**GTPase activating protein for Arf protein (TGGT1_309220), Toxoplasma gondii [transcript=TGGT1_309220-t26_1]**

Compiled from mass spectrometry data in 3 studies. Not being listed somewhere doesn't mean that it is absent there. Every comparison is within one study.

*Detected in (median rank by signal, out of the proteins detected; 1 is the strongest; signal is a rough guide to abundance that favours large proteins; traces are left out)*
  tachyzoites | no. 1600 of 4800 (2 studies, 1500 to 1700)
  cultured cells | no. 1600 of 2600 (1 study)

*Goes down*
  Toxoplasma gondii GT1 tachyzoites purified from infected human foreskin fibroblast cultures; iron depletion (deferoxamine) vs control: 1.9-fold (n=3)